== GLYMA_11G192500 (Large ribosomal subunit protein bL9c), Glycine max [I1LKZ0] ==

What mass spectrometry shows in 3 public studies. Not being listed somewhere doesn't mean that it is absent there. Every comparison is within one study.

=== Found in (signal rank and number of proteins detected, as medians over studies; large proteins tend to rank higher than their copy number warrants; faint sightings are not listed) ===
• alternative protein food — #1500 of 4300 (1 study)
• leaf — #2200 of 4500 (2 studies, 520 to 3900)

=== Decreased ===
• low phosphate vs high phosphate — first trifoliate leaves of soybean (Williams 82) seedlings grown hydroponically — 1.9× (n=3)